TAF2, Transcription initiation factor TFIID subunit 2, Gallus gallus [Q5ZIT8]

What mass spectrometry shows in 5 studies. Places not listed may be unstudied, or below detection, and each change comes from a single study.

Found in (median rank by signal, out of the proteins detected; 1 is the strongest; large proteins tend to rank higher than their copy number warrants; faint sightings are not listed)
- chondrogenic micromass culture | no. 1200 of 5900 (1 study)
- bursa of Fabricius (Gallus gallus with Reticuloendotheliosis virus) | no. 2200 of 5600 (1 study)
- midbrain | no. 2700 of 5800 (1 study)
- DT40 cells | no. 3700 of 6100 (1 study)

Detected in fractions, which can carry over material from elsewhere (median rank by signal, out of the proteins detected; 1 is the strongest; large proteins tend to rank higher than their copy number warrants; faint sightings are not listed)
- DT40 cells, chromatin | no. 1600 of 5700 (1 study)